## Bacillus subtilis rplM Large ribosomal subunit protein uL13

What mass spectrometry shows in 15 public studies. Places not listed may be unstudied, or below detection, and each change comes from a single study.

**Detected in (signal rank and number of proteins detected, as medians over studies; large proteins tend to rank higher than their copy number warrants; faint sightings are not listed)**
  pellicle biofilm: rank 79 of 2500 (1 study)
  cultured cells: rank 66 of 1600 (9 studies, middle half 55 to 270)
  spores: rank 210 of 1500 (2 studies)
  spores and germinating cells: rank 200 of 1500 (1 study)

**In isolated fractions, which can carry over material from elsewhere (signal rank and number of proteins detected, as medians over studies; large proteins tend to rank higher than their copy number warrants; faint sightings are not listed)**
  cultured cells, cytosol: rank 76 of 930 (2 studies, 43 to 110)
  cultured cells, soluble fraction: rank 140 of 1700 (1 study)

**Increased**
  Bacillus subtilis PY79 cells with clean deletion of rsbRA-rsbS and all other stressosome components vs Bacillus subtilis PY79 wild-type cells; stressosome component deletion vs wild type, untreated: 1.6× (n=3)
  Bacillus subtilis PY79 cells with stop codons in rsbRA and rsbS and deletion of other stressosome components vs Bacillus subtilis PY79 wild-type cells; rsbRA and rsbS stop codons with other stressosome component deletions vs wild type, untreated: 1.8× (n=3)
  Bacillus subtilis cultures grown in LB medium at 37 °C; ymcA deletion vs wild type, before heat shock: 2.2× (n=3)

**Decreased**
  Bacillus subtilis PY79 cells with clean deletion of rsbRA-rsbS and all other stressosome components; 3% ethanol (60 min) vs untreated, in stressosome deletion strain: 2× (n=3)
  Bacillus subtilis PY79 cells with stop codons in rsbRA and rsbS and deletion of other stressosome components; 3% ethanol (60 min) vs untreated, in rsbRA/rsbS stop-codon strain: 2× (n=3)
  Bacillus subtilis cultures grown in LB medium at 37 °C; 60 min at 54 °C vs before heat shock, ymcA deletion: 1.7× (n=3)
  Bacillus subtilis 168 cells grown in LB; transition phase vs late exponential phase, wild type: 2.2× (n=4)
  Bacillus subtilis 168 cells grown in LB; transition phase vs late exponential phase, ymcA deletion: 1.5× (n=4)